Title: Oryza sativa Os08g0434100 Os08g0434100 protein

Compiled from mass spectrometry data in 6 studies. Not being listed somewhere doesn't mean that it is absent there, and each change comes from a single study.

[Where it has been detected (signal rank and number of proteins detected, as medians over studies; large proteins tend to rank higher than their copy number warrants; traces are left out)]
  seedling | rank 1300 of 4200 (1 study)
  leaf | rank 2300 of 6800 (4 studies, 390 to 4900)
  shoot | rank 1800 of 4300 (1 study)
  shoot (Oryza sativa with Rhizoctonia solani) | rank 1900 of 4300 (1 study)
  seed | rank 3400 of 6000 (1 study)